**PI-PLC X domain-containing protein At5g67130 (At5g67130) in Arabidopsis thaliana**

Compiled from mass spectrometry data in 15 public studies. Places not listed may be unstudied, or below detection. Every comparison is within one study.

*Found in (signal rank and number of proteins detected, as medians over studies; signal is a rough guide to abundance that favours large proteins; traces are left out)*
- whole plant [no. 3200 of 8400 (2 studies, 2100 to 4400)]
- seedling [no. 2900 of 5600 (4 studies, 2100 to 4100)]
- seed [no. 4400 of 7800 (1 study)]
- root [no. 4600 of 7800 (2 studies, 4200 to 5100)]

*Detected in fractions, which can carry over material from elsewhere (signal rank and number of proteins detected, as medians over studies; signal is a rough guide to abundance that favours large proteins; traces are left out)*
- cultured cells, clathrin-coated vesicles [no. 240 of 3400 (1 study)]
- leaf, apoplastic fluid [no. 270 of 1300 (1 study)]
- leaf apoplast, apoplastic fluid (Arabidopsis thaliana with Albugo candida) [no. 390 of 2000 (1 study)]
- seed, polysomes [no. 720 of 6400 (1 study)]
- leaf apoplast, apoplastic fluid (Arabidopsis thaliana with Albugo laibachii) [no. 540 of 2000 (1 study)]
- seed, monosomes [no. 940 of 5900 (1 study)]
- leaf apoplast, apoplastic fluid [no. 540 of 1800 (1 study)]
- root, plasma membrane [no. 1100 of 4800 (1 study)]

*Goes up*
- imbibed (48 h) vs freshly harvested seeds, polysomal fraction [seeds of Arabidopsis thaliana accession Col-0]: 4.2x (n=3)
- imbibed (48 h) vs after-ripened seeds, monosomal fraction [seeds of Arabidopsis thaliana accession Cvi-0]: 2.2x (n=3)
- Cvi-0 vs Col-0, imbibed seeds, monosomal fraction [seeds of Arabidopsis thaliana accession Cvi-0 vs seeds of Arabidopsis thaliana accession Col-0]: 2.7x (n=3)

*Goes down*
- light-grown vs dark-grown [Arabidopsis thaliana cell suspension cultures]: quantified only in dark (n=4)
- nitrogen starvation vs control with nitrogen, in atg7 knockout [Arabidopsis thaliana plants]: 1.5x (n=4)